== BICC1 – BicC family RNA binding protein 1, Cavia porcellus [H0VTP7] ==

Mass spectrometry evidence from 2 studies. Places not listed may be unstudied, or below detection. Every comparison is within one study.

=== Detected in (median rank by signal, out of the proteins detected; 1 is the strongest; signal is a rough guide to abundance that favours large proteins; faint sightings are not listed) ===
* sclera [#3500 of 6100 (1 study)]
* choroid [#4300 of 6700 (1 study)]

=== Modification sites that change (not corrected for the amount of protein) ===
* S553 phosphorylation (XP_023422424.1): aortic constriction plus isoproterenol heart failure vs sham control, in left ventricle free wall of guinea pig hearts: 1.4x higher (n=4)